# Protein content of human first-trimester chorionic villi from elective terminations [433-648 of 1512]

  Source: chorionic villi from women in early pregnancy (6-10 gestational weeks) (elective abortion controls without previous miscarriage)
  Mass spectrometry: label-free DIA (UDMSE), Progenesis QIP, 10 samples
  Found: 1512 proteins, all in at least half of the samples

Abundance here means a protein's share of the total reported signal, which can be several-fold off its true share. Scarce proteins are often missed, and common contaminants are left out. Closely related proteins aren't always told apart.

| gene name | accession | description | abundance (ppm) |
| --- | --- | --- | --- |
| HMGB3 | O15347 | High mobility group protein B3 | 690 |
| RAB7A | P51149 | Ras-related protein Rab-7a | 680 |
| MYL12B/MYL12A | O14950 | Myosin regulatory light chain 12B | 680 |
| ACTN1 | P12814 | Alpha-actinin-1 | 680 |
| FKBP2 | P26885 | Peptidyl-prolyl cis-trans isomerase FKBP2 | 680 |
| UQCRC2 | P22695 | Cytochrome b-c1 complex subunit 2, mitochondrial | 670 |
| LAMP1 | P11279 | Lysosome-associated membrane glycoprotein 1 | 670 |
| MYO5B | Q9ULV0 | Unconventional myosin-Vb | 670 |
| PGRMC1 | O00264 | Membrane-associated progesterone receptor component 1 | 670 |
| CASP8 | Q14790 | Caspase-8 | 660 |
| SUB1 | P53999 | Activated RNA polymerase II transcriptional coactivator p15 | 660 |
| PABPC5 | Q96DU9 | Polyadenylate-binding protein 5 | 660 |
| HRG | P04196 | Histidine-rich glycoprotein | 660 |
| PSG9 | Q00887 | Pregnancy-specific beta-1-glycoprotein 9 | 660 |
| NEFL | P07196 | Neurofilament light polypeptide | 660 |
| RPS15A | P62244 | Small ribosomal subunit protein uS8 | 660 |
| CCT2 | P78371 | T-complex protein 1 subunit beta | 660 |
| CALU | O43852 | Calumenin | 650 |
| SEPTIN7 | Q16181 | Septin-7 | 650 |
| C3orf33 | Q6P1S2 | Protein C3orf33 | 640 |
| PABPC1 | P11940 | Polyadenylate-binding protein 1 | 640 |
| PSG3 | Q16557 | Pregnancy-specific beta-1-glycoprotein 3 | 640 |
| ALDH4A1 | P30038 | Delta-1-pyrroline-5-carboxylate dehydrogenase, mitochondrial | 640 |
| DDX3Y | O15523 | ATP-dependent RNA helicase DDX3Y | 630 |
| CLIC3 | O95833 | Chloride intracellular channel protein 3 | 630 |
| HNRNPH3 | P31942 | Heterogeneous nuclear ribonucleoprotein H3 | 630 |
| AP2B1 | P63010 | AP-2 complex subunit beta | 630 |
| ANXA11 | P50995 | Annexin A11 | 620 |
| ANKRD62 | A6NC57 | Ankyrin repeat domain-containing protein 62 | 620 |
| FARSB | Q9NSD9 | Phenylalanine--tRNA ligase beta subunit | 620 |
| TKT | P29401 | Transketolase | 610 |
| LRRC47 | Q8N1G4 | Leucine-rich repeat-containing protein 47 | 610 |
| F13A1 | P00488 | Coagulation factor XIII A chain | 610 |
| NIN | Q8N4C6 | Ninein | 610 |
| GNAL | P38405 | Guanine nucleotide-binding protein G(olf) subunit alpha | 610 |
| KIF5C | O60282 | Kinesin heavy chain isoform 5C | 610 |
| MYL6B | P14649 | Myosin light chain 6B | 600 |
| NDUFS1 | P28331 | NADH-ubiquinone oxidoreductase 75 kDa subunit, mitochondrial | 600 |
| VAPA | Q9P0L0 | Vesicle-associated membrane protein-associated protein A | 600 |
| TRAP1 | Q12931 | Heat shock protein 75 kDa, mitochondrial | 600 |
| CRYAB | P02511 | Alpha-crystallin B chain | 600 |
| BZW2 | Q9Y6E2 | eIF5-mimic protein 1 | 600 |
| HSP90AB3P | Q58FF7 | Putative heat shock protein HSP 90-beta-3 | 590 |
| HSP90AA5P | Q58FG0 | Putative heat shock protein HSP 90-alpha A5 | 590 |
| AP3D1 | O14617 | AP-3 complex subunit delta-1 | 590 |
| HBG2/HBG1 | P69892 | Hemoglobin subunit gamma-2 | 590 |
| ECH1 | Q13011 | Delta(3,5)-Delta(2,4)-dienoyl-CoA isomerase, mitochondrial | 580 |
| RBBP4/RBBP7 | Q09028 | Histone-binding protein RBBP4 | 580 |
| ITGAV | P06756 | Integrin alpha-V | 580 |
| RBMXL3 | Q8N7X1 | RNA-binding motif protein, X-linked-like-3 | 580 |
| APOA1 | P02647 | Apolipoprotein A-I | 580 |
| ACTR3 | P61158 | Actin-related protein 3 | 580 |
| FBP1 | P09467 | Fructose-1,6-bisphosphatase 1 | 580 |
| CDH1 | P12830 | Cadherin-1 | 570 |
| TAGLN2 | P37802 | Transgelin-2 | 570 |
| PRPF6 | O94906 | Pre-mRNA-processing factor 6 | 570 |
| SSR1 | P43307 | Translocon-associated protein subunit alpha | 570 |
| COPB1 | P53618 | Coatomer subunit beta | 570 |
| ESRP1 | Q6NXG1 | Epithelial splicing regulatory protein 1 | 570 |
| ENDOU | P21128 | Uridylate-specific endoribonuclease | 560 |
| SLC3A2 | P08195 | Amino acid transporter heavy chain SLC3A2 | 560 |
| CHID1 | Q9BWS9 | Chitinase domain-containing protein 1 | 560 |
| KIF5B | P33176 | Kinesin-1 heavy chain | 560 |
| PHGDH | O43175 | D-3-phosphoglycerate dehydrogenase | 560 |
| CNDP2 | Q96KP4 | Cytosolic non-specific dipeptidase | 560 |
| SSR4 | P51571 | Translocon-associated protein subunit delta | 560 |
| ATP5PO | P48047 | ATP synthase peripheral stalk subunit OSCP, mitochondrial | 550 |
| SRSF7 | Q16629 | Serine/arginine-rich splicing factor 7 | 550 |
| C1QTNF7 | Q9BXJ2 | Complement C1q tumor necrosis factor-related protein 7 | 550 |
| LDHA | P00338 | L-lactate dehydrogenase A chain | 550 |
| TUBB8B | A6NNZ2 | Tubulin beta 8B | 540 |
| FARP2 | O94887 | FERM, ARHGEF and pleckstrin domain-containing protein 2 | 540 |
| ACTN2 | P35609 | Alpha-actinin-2 | 530 |
| RPS13 | P62277 | Small ribosomal subunit protein uS15 | 530 |
| TAF15 | Q92804 | TATA-binding protein-associated factor 2N | 530 |
| CAPZA1 | P52907 | F-actin-capping protein subunit alpha-1 | 530 |
| GOT2 | P00505 | Aspartate aminotransferase, mitochondrial | 520 |
| EHD2 | Q9NZN4 | EH domain-containing protein 2 | 520 |
| CTSC | P53634 | Dipeptidyl peptidase 1 | 520 |
| MESD | Q14696 | LRP chaperone MESD | 520 |
| RPS21 | P63220 | Small ribosomal subunit protein eS21 | 520 |
| STOML3 | Q8TAV4 | Stomatin-like protein 3 | 520 |
| UQCRC1 | P31930 | Cytochrome b-c1 complex subunit 1, mitochondrial | 520 |
| DLD | P09622 | Dihydrolipoyl dehydrogenase, mitochondrial | 520 |
| PLOD2 | O00469 | Procollagen-lysine,2-oxoglutarate 5-dioxygenase 2 | 520 |
| PLXNA3 | P51805 | Plexin-A3 | 520 |
| F11R | Q9Y624 | Junctional adhesion molecule A | 510 |
| HNRNPH1 | P31943 | Heterogeneous nuclear ribonucleoprotein H | 510 |
| FKBP1A | P62942 | Peptidyl-prolyl cis-trans isomerase FKBP1A | 510 |
| KHSRP | Q92945 | Far upstream element-binding protein 2 | 510 |
| HBZ | P02008 | Hemoglobin subunit zeta | 510 |
| AZGP1 | P25311 | Zinc-alpha-2-glycoprotein | 510 |
| ENG | P17813 | Endoglin | 510 |
| PRDX2 | P32119 | Peroxiredoxin-2 | 510 |
| RPS7 | P62081 | Small ribosomal subunit protein eS7 | 500 |
| RBMXL2 | O75526 | RNA-binding motif protein, X-linked-like-2 | 500 |
| PARK7 | Q99497 | Parkinson disease protein 7 | 500 |
| ITGB4 | P16144 | Integrin beta-4 | 500 |
| LONP1 | P36776 | Lon protease homolog, mitochondrial | 500 |
| DDRGK1 | Q96HY6 | DDRGK domain-containing protein 1 | 500 |
| COX4I1 | P13073 | Cytochrome c oxidase subunit 4 isoform 1, mitochondrial | 500 |
| SNRPA1 | P09661 | U2 small nuclear ribonucleoprotein A' | 500 |
| BCAP31 | P51572 | B-cell receptor-associated protein 31 | 500 |
| CD36 | P16671 | Platelet glycoprotein 4 | 500 |
| SEC13 | P55735 | Protein SEC13 homolog | 500 |
| HIRA | P54198 | Protein HIRA | 490 |
| CYB5R3 | P00387 | NADH-cytochrome b5 reductase 3 | 490 |
| ATP5F1C | P36542 | ATP synthase F(1) complex subunit gamma, mitochondrial | 490 |
| TPM1 | P09493 | Tropomyosin alpha-1 chain | 490 |
| CDC42 | P60953 | Cell division control protein 42 homolog | 490 |
| TSR1 | Q2NL82 | Pre-rRNA-processing protein TSR1 homolog | 490 |
| ITGA6 | P23229 | Integrin alpha-6 | 490 |
| CPNE7 | Q9UBL6 | Copine-7 | 480 |
| TMEM43 | Q9BTV4 | Transmembrane protein 43 | 480 |
| ETFB | P38117 | Electron transfer flavoprotein subunit beta | 480 |
| SOD1 | P00441 | Superoxide dismutase [Cu-Zn] | 480 |
| RPL23A | P62750 | Large ribosomal subunit protein uL23 | 480 |
| RPS17 | P08708 | Small ribosomal subunit protein eS17 | 480 |
| INA | Q16352 | Alpha-internexin | 480 |
| MIPOL1 | Q8TD10 | Mirror-image polydactyly gene 1 protein | 470 |
| KCTD12 | Q96CX2 | BTB/POZ domain-containing protein KCTD12 | 470 |
| CGA | P01215 | Glycoprotein hormones alpha chain | 470 |
| SCRIB | Q14160 | Protein scribble homolog | 470 |
| ARF1/ARF3 | P84077 | ADP-ribosylation factor 1 | 470 |
| OTOF | Q9HC10 | Otoferlin | 470 |
| NRTN | Q99748 | Neurturin | 470 |
| H1-0 | P07305 | Histone H1.0 | 470 |
| LVRN | Q6Q4G3 | Aminopeptidase Q | 470 |
| MBD6 | Q96DN6 | Methyl-CpG-binding domain protein 6 | 470 |
| PSMC4 | P43686 | 26S proteasome regulatory subunit 6B | 470 |
| CFB | P00751 | Complement factor B | 470 |
| RPLP1 | P05386 | Large ribosomal subunit protein P1 | 470 |
| CAPZB | P47756 | F-actin-capping protein subunit beta | 460 |
| SRSF2 | Q01130 | Serine/arginine-rich splicing factor 2 | 460 |
| RBMX | P38159 | RNA-binding motif protein, X chromosome | 460 |
| PRDX3 | P30048 | Thioredoxin-dependent peroxide reductase, mitochondrial | 460 |
| IQGAP2 | Q13576 | Ras GTPase-activating-like protein IQGAP2 | 460 |
| ZFC3H1 | O60293 | Zinc finger C3H1 domain-containing protein | 460 |
| PCBP1/PCBP4 | Q15365 | Poly(rC)-binding protein 1 | 460 |
| S100A8 | P05109 | Protein S100-A8 | 460 |
| HNRNPH2 | P55795 | Heterogeneous nuclear ribonucleoprotein H2 | 460 |
| BICD1 | Q96G01 | Protein bicaudal D homolog 1 | 450 |
| TRIM28 | Q13263 | Transcription intermediary factor 1-beta | 450 |
| SEPTIN9 | Q9UHD8 | Septin-9 | 450 |
| ARPC4 | P59998 | Actin-related protein 2/3 complex subunit 4 | 450 |
| ERO1A | Q96HE7 | ERO1-like protein alpha | 450 |
| PMS1 | P54277 | PMS1 protein homolog 1 | 450 |
| ATIC | P31939 | Bifunctional purine biosynthesis protein ATIC | 450 |
| CETP | P11597 | Cholesteryl ester transfer protein | 450 |
| ARF5 | P84085 | ADP-ribosylation factor 5 | 450 |
| SRSF3 | P84103 | Serine/arginine-rich splicing factor 3 | 440 |
| FRMD4A | Q9P2Q2 | FERM domain-containing protein 4A | 440 |
| KIF13B | Q9NQT8 | Kinesin-like protein KIF13B | 440 |
| AHSG | P02765 | Alpha-2-HS-glycoprotein | 440 |
| ATP2A2 | P16615 | Sarcoplasmic/endoplasmic reticulum calcium ATPase 2 | 440 |
| ERP29 | P30040 | Endoplasmic reticulum resident protein 29 | 440 |
| CYS1 | Q717R9 | Cystin-1 | 430 |
| HNRNPA3 | P51991 | Heterogeneous nuclear ribonucleoprotein A3 | 430 |
| PSPC1 | Q8WXF1 | Paraspeckle component 1 | 430 |
| AKR1A1 | P14550 | Aldo-keto reductase family 1 member A1 | 430 |
| CRYL1 | Q9Y2S2 | Lambda-crystallin homolog | 430 |
| SRP68 | Q9UHB9 | Signal recognition particle subunit SRP68 | 420 |
| KTN1 | Q86UP2 | Kinectin | 420 |
| ENO2 | P09104 | Gamma-enolase | 420 |
| PSMD12 | O00232 | 26S proteasome non-ATPase regulatory subunit 12 | 420 |
| RPL9 | P32969 | Large ribosomal subunit protein uL6 | 420 |
| WWC3 | Q9ULE0 | Protein WWC3 | 420 |
| TFPI2 | P48307 | Tissue factor pathway inhibitor 2 | 420 |
| ECHS1 | P30084 | Enoyl-CoA hydratase, mitochondrial | 410 |
| MME | P08473 | Neprilysin | 410 |
| ACTA2/ACTG2 | P62736 | Actin, aortic smooth muscle | 410 |
| AP1B1 | Q10567 | AP-1 complex subunit beta-1 | 410 |
| CLIC1 | O00299 | Chloride intracellular channel protein 1 | 400 |
| ETFA | P13804 | Electron transfer flavoprotein subunit alpha, mitochondrial | 400 |
| EPCAM | P16422 | Epithelial cell adhesion molecule | 400 |
| PGM1 | P36871 | Phosphoglucomutase-1 | 400 |
| POSTN | Q15063 | Periostin | 400 |
| EIF4A1 | P60842 | Eukaryotic initiation factor 4A-I | 400 |
| GNAT3 | A8MTJ3 | Guanine nucleotide-binding protein G(t) subunit alpha-3 | 400 |
| SLC4A1 | P02730 | Band 3 anion transport protein | 400 |
| PAEP | P09466 | Glycodelin | 400 |
| SGCE | O43556 | Epsilon-sarcoglycan | 400 |
| DEFA1/DEFA3 | P59665 | Neutrophil defensin 1 | 400 |
| SDHA | P31040 | Succinate dehydrogenase [ubiquinone] flavoprotein subunit, mitochondrial | 400 |
| APOD | P05090 | Apolipoprotein D | 400 |
| EFNA1 | P20827 | Ephrin-A1 | 400 |
| BCAM | P50895 | Basal cell adhesion molecule | 400 |
| CYC1 | P08574 | Cytochrome c1, heme protein, mitochondrial | 400 |
| CCDC144A | A2RUR9 | Coiled-coil domain-containing protein 144A | 400 |
| IGF2BP3 | O00425 | Insulin-like growth factor 2 mRNA-binding protein 3 | 390 |
| NUMA1 | Q14980 | Nuclear mitotic apparatus protein 1 | 390 |
| TM9SF3 | Q9HD45 | Transmembrane 9 superfamily member 3 | 390 |
| HLA-B | P01889 | HLA class I histocompatibility antigen, B alpha chain | 390 |
| RAP2B | P61225 | Ras-related protein Rap-2b | 390 |
| PTGES3 | Q15185 | Prostaglandin E synthase 3 | 390 |
| RALGAPA2 | Q2PPJ7 | Ral GTPase-activating protein subunit alpha-2 | 390 |
| CCT6A | P40227 | T-complex protein 1 subunit zeta | 390 |
| EXOC4 | Q96A65 | Exocyst complex component 4 | 390 |
| AKR1B1 | P15121 | Aldo-keto reductase family 1 member B1 | 390 |
| STT3A | P46977 | Dolichyl-diphosphooligosaccharide--protein glycosyltransferase subunit STT3A | 390 |
| PGAM1 | P18669 | Phosphoglycerate mutase 1 | 390 |
| ACTR1A/ACTR1B | P61163 | Alpha-centractin | 390 |
| ROBO1 | Q9Y6N7 | Roundabout homolog 1 | 390 |
| CLU | P10909 | Clusterin | 380 |
| HMOX1 | P09601 | Heme oxygenase 1 | 380 |
| GNAO1 | P09471 | Guanine nucleotide-binding protein G(o) subunit alpha | 380 |
| RPL35 | P42766 | Large ribosomal subunit protein uL29 | 380 |
| TECR | Q9NZ01 | Very-long-chain enoyl-CoA reductase | 380 |
| VSIR | Q9H7M9 | V-type immunoglobulin domain-containing suppressor of T-cell activation | 380 |
| NLRP8 | Q86W28 | NACHT, LRR and PYD domains-containing protein 8 | 380 |
| CDK14 | O94921 | Cyclin-dependent kinase 14 | 370 |
| HAPLN1 | P10915 | Hyaluronan and proteoglycan link protein 1 | 370 |
| NAPA | P54920 | Alpha-soluble NSF attachment protein | 370 |
| YWHAG | P61981 | 14-3-3 protein gamma | 370 |
| PTMA | P06454 | Prothymosin alpha | 370 |
| ZNF394 | Q53GI3 | Zinc finger protein 394 | 370 |